== Polar metabolites in Xenopus tropicalis tail 3 h versus 0 h after amputation (negative-ion HILIC) ==

Tadpoles at stages 41–43 had the posterior third of the tail removed. Tissue 250 µm anterior to the wound was collected either immediately or 3 h later, pooled from 25 tails per sample. This early window covers wound closure by migrating epidermis, before any regenerate has grown. Polar metabolites were measured by targeted HILIC LC-MS/MS in negative-ion mode.

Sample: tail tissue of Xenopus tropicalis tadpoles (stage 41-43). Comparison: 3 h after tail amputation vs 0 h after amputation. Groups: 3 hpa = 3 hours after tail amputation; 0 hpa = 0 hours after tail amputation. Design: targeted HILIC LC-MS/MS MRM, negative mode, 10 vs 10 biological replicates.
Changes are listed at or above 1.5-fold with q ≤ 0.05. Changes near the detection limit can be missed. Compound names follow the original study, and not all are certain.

Of 48 compounds tested, none was higher and 1 lower in “3 hpa” than in “0 hpa”.

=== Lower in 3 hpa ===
  Adenine: 1.6x

Adenine, a purine base recycled into nucleotides by salvage, is lower at 3 h than at 0 h after amputation.